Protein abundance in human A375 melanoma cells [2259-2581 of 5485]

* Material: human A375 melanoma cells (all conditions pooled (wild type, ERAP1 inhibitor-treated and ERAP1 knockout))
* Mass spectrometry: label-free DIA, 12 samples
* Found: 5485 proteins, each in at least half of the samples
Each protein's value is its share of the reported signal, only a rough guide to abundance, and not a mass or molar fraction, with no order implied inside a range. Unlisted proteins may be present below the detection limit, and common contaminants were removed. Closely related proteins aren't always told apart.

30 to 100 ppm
gene_name,protein
ABCD3,ATP-binding cassette sub-family D member 3
ACAA1,"3-ketoacyl-CoA thiolase, peroxisomal"
ACACA,Acetyl-CoA carboxylase 1
ACAD9,"Complex I assembly factor ACAD9, mitochondrial"
ACP6,Lysophosphatidic acid phosphatase type 6
ACSS2,"Acetyl-coenzyme A synthetase, cytoplasmic"
ADD1,Alpha-adducin
ADISSP,Adipose-secreted signaling protein
ADPGK,ADP-dependent glucokinase
AGPAT5,1-acyl-sn-glycerol-3-phosphate acyltransferase epsilon
AKAP8L,A-kinase anchor protein 8-like
AKR1C2,Aldo-keto reductase family 1 member C2
AKT1S1,Proline-rich AKT1 substrate 1
AP1S1,AP-1 complex subunit sigma-1A
AP2A2,AP-2 complex subunit alpha-2
AP3M1,AP-3 complex subunit mu-1
APIP,Methylthioribulose-1-phosphate dehydratase
APPL1,DCC-interacting protein 13-alpha
ARAP3,"Arf-GAP with Rho-GAP domain, ANK repeat and PH domain-containing protein 3"
ARFGAP2,ADP-ribosylation factor GTPase-activating protein 2
ARFGEF1,Brefeldin A-inhibited guanine nucleotide-exchange protein 1
ARFIP2,Arfaptin-2
ARIH2,E3 ubiquitin-protein ligase ARIH2
ARL2,ADP-ribosylation factor-like protein 2
ASAH1,Acid ceramidase
ASH2L,Set1/Ash2 histone methyltransferase complex subunit ASH2
ATG16L1,Autophagy-related protein 16-1
ATP2B1,Plasma membrane calcium-transporting ATPase 1
ATP6V0D1,V-type proton ATPase subunit d 1
ATP6V1H,V-type proton ATPase subunit H
BABAM2,BRISC and BRCA1-A complex member 2
BCKDHA,"2-oxoisovalerate dehydrogenase subunit alpha, mitochondrial"
BDH1,"D-beta-hydroxybutyrate dehydrogenase, mitochondrial"
BRI3BP,BRI3-binding protein
C11orf54,Ester hydrolase C11orf54
C1D,Nuclear nucleic acid-binding protein C1D
C5orf22,UPF0489 protein C5orf22
CAB39,Calcium-binding protein 39
CBX1,Chromobox protein homolog 1
CCDC12,Coiled-coil domain-containing protein 12
CCDC33,Coiled-coil domain-containing protein 33
CCDC9B,Coiled-coil domain-containing protein 9B
CCNT1,Cyclin-T1
CD151,CD151 antigen
CD58,Lymphocyte function-associated antigen 3
CDK11B,Cyclin-dependent kinase 11B
CDKN2AIP,CDKN2A-interacting protein
CHD1,Chromodomain-helicase-DNA-binding protein 1
CHMP1A,Charged multivesicular body protein 1a
CHMP1B,Charged multivesicular body protein 1b
CLN6,Ceroid-lipofuscinosis neuronal protein 6
CLPP,"ATP-dependent Clp protease proteolytic subunit, mitochondrial"
CLPTM1L,Lipid scramblase CLPTM1L
CMC1,COX assembly mitochondrial protein homolog
COL4A1,Collagen alpha-1(IV) chain
CPSF3,Cleavage and polyadenylation specificity factor subunit 3
CPSF4,Cleavage and polyadenylation specificity factor subunit 4
CSNK2A2,Casein kinase II subunit alpha'
CTR9,RNA polymerase-associated protein CTR9 homolog
CWF19L1,CWF19-like protein 1
DCK,Deoxycytidine kinase
DCP1A,mRNA-decapping enzyme 1A
DDI2,Protein DDI1 homolog 2
DDX50,ATP-dependent RNA helicase DDX50
DES,Desmin
DHPS,Deoxyhypusine synthase
DNAJC10,DnaJ homolog subfamily C member 10
DNAJC9,DnaJ homolog subfamily C member 9
DNASE2,Deoxyribonuclease-2-alpha
DR1,Protein Dr1
EIF2B5,Translation initiation factor eIF2B subunit epsilon
EIF4EBP1,Eukaryotic translation initiation factor 4E-binding protein 1
EIPR1,EARP and GARP complex-interacting protein 1
ELOA,Elongin-A
ELOVL1,Very long chain fatty acid elongase 1
ELP1,Elongator complex protein 1
EMC2,ER membrane protein complex subunit 2
EML3,Echinoderm microtubule-associated protein-like 3
EPHA2,Ephrin type-A receptor 2
EPHX1,Epoxide hydrolase 1
EPS8,Epidermal growth factor receptor kinase substrate 8
ERGIC1,Endoplasmic reticulum-Golgi intermediate compartment protein 1
ERI3,ERI1 exoribonuclease 3
ERLEC1,Endoplasmic reticulum lectin 1
EXOSC1,Exosome complex component CSL4
EXOSC4,Exosome complex component RRP41
FAF1,FAS-associated factor 1
FAM98A,Protein FAM98A
FCF1,rRNA-processing protein FCF1 homolog
FHL2,Four and a half LIM domains protein 2
FOXK1,Forkhead box protein K1
FTO,Alpha-ketoglutarate-dependent dioxygenase FTO
FUNDC2,FUN14 domain-containing protein 2
GABARAP,Gamma-aminobutyric acid receptor-associated protein
GAMT,Guanidinoacetate N-methyltransferase
GCDH,"Glutaryl-CoA dehydrogenase, mitochondrial"
GFUS,GDP-L-fucose synthase
GIGYF2,GRB10-interacting GYF protein 2
GNAI3,Guanine nucleotide-binding protein G(i) subunit alpha-3
GNPNAT1,Glucosamine 6-phosphate N-acetyltransferase
GOSR1,Golgi SNAP receptor complex member 1
GPAA1,GPI-anchor transamidase component GPAA1
GPAT3,Glycerol-3-phosphate acyltransferase 3
GPD1L,Glycerol-3-phosphate dehydrogenase 1-like protein
GPSM1,G-protein-signaling modulator 1
GUK1,Guanylate kinase
HDAC7,Histone deacetylase 7
HLA-DMB,"HLA class II histocompatibility antigen, DM beta chain"
HMBS,Porphobilinogen deaminase
ILVBL,2-hydroxyacyl-CoA lyase 2
IMPDH1,Inosine-5'-monophosphate dehydrogenase 1
IPO11,Importin-11
ITGAV,Integrin alpha-V
ITPR3,"Inositol 1,4,5-trisphosphate-gated calcium channel ITPR3"
KCMF1,E3 ubiquitin-protein ligase KCMF1
KCNH1,Voltage-gated delayed rectifier potassium channel KCNH1
KDM1A,Lysine-specific histone demethylase 1A
KDM2A,Lysine-specific demethylase 2A
KDSR,3-ketodihydrosphingosine reductase
KLC2,Kinesin light chain 2
KNTC1,Kinetochore-associated protein 1
LAMC1,Laminin subunit gamma-1
LAS1L,Ribosomal biogenesis protein LAS1L
LEMD2,LEM domain-containing protein 2
LEO1,RNA polymerase-associated protein LEO1
LIMS1,LIM and senescent cell antigen-like-containing domain protein 1
LPXN,Leupaxin
LZTFL1,Leucine zipper transcription factor-like protein 1
MAP1B,Microtubule-associated protein 1B
MARCHF5,E3 ubiquitin-protein ligase MARCHF5
MBD3,Methyl-CpG-binding domain protein 3
MECP2,Methyl-CpG-binding protein 2
MEPCE,7SK snRNA methylphosphate capping enzyme
METAP2,Methionine aminopeptidase 2
MFN2,Mitofusin-2
MIPEP,Mitochondrial intermediate peptidase
MOB4,MOB-like protein phocein
MRE11,Double-strand break repair protein MRE11
MRPL22,Large ribosomal subunit protein uL22m
MRPL24,Large ribosomal subunit protein uL24m
MRPL4,Large ribosomal subunit protein uL4m
MRPL40,Large ribosomal subunit protein mL40
MRPL41,Large ribosomal subunit protein mL41
MRPL43,Large ribosomal subunit protein mL43
MRPL57,Large ribosomal subunit protein mL63
MRPL9,Large ribosomal subunit protein bL9m
MRPS26,Small ribosomal subunit protein mS26
MRPS31,Small ribosomal subunit protein mS31
MRPS34,Small ribosomal subunit protein mS34
MRPS35,Small ribosomal subunit protein mS35
MRPS7,Small ribosomal subunit protein uS7m
MT-ND2,NADH-ubiquinone oxidoreductase chain 2
MT-ND5,NADH-ubiquinone oxidoreductase chain 5
MTA1,Metastasis-associated protein MTA1
MTHFD2,"Bifunctional methylenetetrahydrofolate dehydrogenase/cyclohydrolase, mitochondrial"
MYADM,Myeloid-associated differentiation marker
NCAPG,Condensin complex subunit 3
NCAPH,Condensin complex subunit 2
NDUFAF4,NADH dehydrogenase [ubiquinone] 1 alpha subcomplex assembly factor 4
NDUFB7,NADH dehydrogenase [ubiquinone] 1 beta subcomplex subunit 7
NECAP2,Adaptin ear-binding coat-associated protein 2
NELFE,Negative elongation factor E
NHLRC2,NHL repeat-containing protein 2
NKRF,NF-kappa-B-repressing factor
NOL4L,Nucleolar protein 4-like
NOP53,Ribosome biogenesis protein NOP53
NPC1,NPC intracellular cholesterol transporter 1
NSA2,Ribosome biogenesis protein NSA2 homolog
NTPCR,Cancer-related nucleoside-triphosphatase
NUBP1,Cytosolic Fe-S cluster assembly factor NUBP1
NUCB1,Nucleobindin-1
NUFIP2,FMR1-interacting protein NUFIP2
NUP107,Nuclear pore complex protein Nup107
NUP133,Nuclear pore complex protein Nup133
NUP153,Nuclear pore complex protein Nup153
NUP35,Nucleoporin NUP35
NUP43,Nucleoporin Nup43
NUP54,Nucleoporin p54
NXF1,Nuclear RNA export factor 1
OAS3,2'-5'-oligoadenylate synthase 3
OTUD6B,Deubiquitinase OTUD6B
P4HA2,Prolyl 4-hydroxylase subunit alpha-2
PACSIN3,Protein kinase C and casein kinase substrate in neurons protein 3
PAIP2,Polyadenylate-binding protein-interacting protein 2
PAPOLA,Poly(A) polymerase alpha
PBK,Lymphokine-activated killer T-cell-originated protein kinase
PCM1,Pericentriolar material 1 protein
PDP1,"[Pyruvate dehydrogenase [acetyl-transferring]]-phosphatase 1, mitochondrial"
PDPR,"Pyruvate dehydrogenase phosphatase regulatory subunit, mitochondrial"
PFDN6,Prefoldin subunit 6
PGM3,Phosphoacetylglucosamine mutase
PHF14,PHD finger protein 14
PIGS,GPI-anchor transamidase component PIGS
PIGT,GPI-anchor transamidase component PIGT
PIN4,Peptidyl-prolyl cis-trans isomerase NIMA-interacting 4
PLAUR,Urokinase plasminogen activator surface receptor
PLCG1,"1-phosphatidylinositol 4,5-bisphosphate phosphodiesterase gamma-1"
POGLUT3,Protein O-glucosyltransferase 3
POLD1,DNA polymerase delta catalytic subunit
POLR1B,DNA-directed RNA polymerase I subunit RPA2
POLR1D,DNA-directed RNA polymerases I and III subunit RPAC2
POLR2K,"DNA-directed RNA polymerases I, II, and III subunit RPABC4"
POLR3A,DNA-directed RNA polymerase III subunit RPC1
PON2,Serum paraoxonase/arylesterase 2
PPHLN1,Periphilin-1
PPIL3,Peptidyl-prolyl cis-trans isomerase-like 3
PPM1F,Protein phosphatase 1F
PPP1R2,Protein phosphatase inhibitor 2
PPP2R5C,Serine/threonine-protein phosphatase 2A 56 kDa regulatory subunit gamma isoform
PPP3CA,Protein phosphatase 3 catalytic subunit alpha
PREB,Guanine nucleotide-exchange factor SEC12
PRRC1,Protein PRRC1
PRXL2A,Peroxiredoxin-like 2A
PSMD10,26S proteasome non-ATPase regulatory subunit 10
PTBP3,Polypyrimidine tract-binding protein 3
PTCD3,Small ribosomal subunit protein mS39
PTDSS1,Phosphatidylserine synthase 1
PTPN23,Tyrosine-protein phosphatase non-receptor type 23
PYM1,Partner of Y14 and mago
QTRT2,Queuine tRNA-ribosyltransferase accessory subunit 2
RAB3A,Ras-related protein Rab-3A
RAB5IF,GEL complex subunit OPTI
RABEP1,Rab GTPase-binding effector protein 1
RABGGTB,Geranylgeranyl transferase type-2 subunit beta
RABL3,Rab-like protein 3
RBFOX2,RNA binding protein fox-1 homolog 2
RBM15,RNA-binding protein 15
RBM17,Splicing factor 45
RBM26,RNA-binding protein 26
RBM42,RNA-binding protein 42
RICTOR,Rapamycin-insensitive companion of mTOR
RIN1,Ras and Rab interactor 1
RING1,E3 ubiquitin-protein ligase RING1
RPRD2,Regulation of nuclear pre-mRNA domain-containing protein 2
RPUSD2,Pseudouridylate synthase RPUSD2
RRP1,Ribosomal RNA processing protein 1 homolog A
RRP8,Ribosomal RNA-processing protein 8
RSL24D1,Probable ribosome biogenesis protein RLP24
SARS2,"Serine--tRNA ligase, mitochondrial"
SCAF11,Protein SCAF11
SCAMP2,Secretory carrier-associated membrane protein 2
SCAMP4,Secretory carrier-associated membrane protein 4
SFT2D2,Vesicle transport protein SFT2B
SH3GLB1,Endophilin-B1
SHC1,SHC-transforming protein 1
SIN3A,Paired amphipathic helix protein Sin3a
SLC25A12,"Electrogenic aspartate/glutamate antiporter SLC25A12, mitochondrial"
SLC25A15,Mitochondrial ornithine transporter 1
SLC25A24,Mitochondrial adenyl nucleotide antiporter SLC25A24
SLC35E1,Solute carrier family 35 member E1
SLC35F6,Solute carrier family 35 member F6
SLC43A3,Equilibrative nucleobase transporter 1
SLC4A7,Sodium bicarbonate cotransporter 3
SLC7A1,High affinity cationic amino acid transporter 1
SMAD2,Mothers against decapentaplegic homolog 2
SMAP2,Stromal membrane-associated protein 2
SMARCD2,SWI/SNF-related matrix-associated actin-dependent regulator of chromatin subfamily D member 2
SMG9,Nonsense-mediated mRNA decay factor SMG9
SMYD5,Protein-lysine N-trimethyltransferase SMYD5
SNF8,Vacuolar-sorting protein SNF8
SNX33,Sorting nexin-33
SOX6,Transcription factor SOX-6
SPR,Sepiapterin reductase
SRPK2,SRSF protein kinase 2
STAMBP,STAM-binding protein
STRN,Striatin
STXBP3,Syntaxin-binding protein 3
SUPT6H,Transcription elongation factor SPT6
SVIL,Supervillin
SYNJ2BP,Synaptojanin-2-binding protein
TARS2,"Threonine--tRNA ligase, mitochondrial"
TBCD,Tubulin-specific chaperone D
THADA,tRNA (32-2'-O)-methyltransferase regulator THADA
THEM4,Acyl-coenzyme A thioesterase THEM4
THOP1,Thimet oligopeptidase
THTPA,Thiamine-triphosphatase
THUMPD1,THUMP domain-containing protein 1
TIMM13,Mitochondrial import inner membrane translocase subunit Tim13
TIMP3,Metalloproteinase inhibitor 3
TM9SF4,Transmembrane 9 superfamily member 4
TMEM126A,Transmembrane protein 126A
TMEM97,Sigma intracellular receptor 2
TNPO2,Transportin-2
TNPO3,Transportin-3
TOE1,Target of EGR1 protein 1
TOR1A,Torsin-1A
TPD52L1,Tumor protein D53
TRMT1,tRNA (guanine(26)-N(2))-dimethyltransferase
TUBB2A,Tubulin beta-2A chain
TUBGCP2,Gamma-tubulin complex component 2
TYW5,tRNA wybutosine-synthesizing protein 5
UBASH3B,Ubiquitin-associated and SH3 domain-containing protein B
UBQLN4,Ubiquilin-4
UBR1,E3 ubiquitin-protein ligase UBR1
UBR5,E3 ubiquitin-protein ligase UBR5
UBXN6,UBX domain-containing protein 6
UFC1,Ubiquitin-fold modifier-conjugating enzyme 1
UFSP2,Ufm1-specific protease 2
USP15,Ubiquitin carboxyl-terminal hydrolase 15
USP19,Ubiquitin carboxyl-terminal hydrolase 19
USP9X,Ubiquitin carboxyl-terminal hydrolase 9X
UTP15,U3 small nucleolar RNA-associated protein 15 homolog
UTP3,Something about silencing protein 10
UTP4,U3 small nucleolar RNA-associated protein 4 homolog
VAC14,Protein VAC14 homolog
VKORC1L1,Vitamin K epoxide reductase complex subunit 1-like protein 1
VPS16,Vacuolar protein sorting-associated protein 16 homolog
VPS45,Vacuolar protein sorting-associated protein 45
VRK1,Serine/threonine-protein kinase VRK1
WDR17,WD repeat-containing protein 17
WDR46,WD repeat-containing protein 46
WDR74,WD repeat-containing protein 74
WDR75,WD repeat-containing protein 75
WDR77,Methylosome protein WDR77
WDR82,WD repeat-containing protein 82
XRCC1,DNA repair protein XRCC1
YIF1A,Protein YIF1A
YME1L1,ATP-dependent zinc metalloprotease YME1L1
YTHDC1,YTH domain-containing protein 1
ZMYND8,MYND-type zinc finger-containing chromatin reader ZMYND8
ZNF598,E3 ubiquitin-protein ligase ZNF598
ZNF787,Zinc finger protein 787
ZW10,Centromere/kinetochore protein zw10 homolog